== Lrrc28 (Leucine-rich repeat-containing protein 28), Mus musculus ==

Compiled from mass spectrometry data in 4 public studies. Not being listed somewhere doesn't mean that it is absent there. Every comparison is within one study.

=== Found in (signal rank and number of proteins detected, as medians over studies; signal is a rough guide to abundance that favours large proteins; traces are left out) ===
* mini-oocytes; rank 3200 of 6000 (1 study)
* full-grown oocytes; rank 2900 of 4200 (1 study)
* liver; rank 4700 of 7200 (1 study)
* striatum; rank 5300 of 7800 (1 study)

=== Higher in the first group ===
* oocyte-like cells (mini-oocytes) induced in culture from mouse embryonic stem cells vs fully grown oocytes collected from ovaries of mice | 8F mini-oocytes (day 21) vs in vivo fully grown oocytes | 1.8× (n=3)
* back skin of adult mice | imiquimod with vehicle gel vs vehicle gel only | 1.5× (n=6)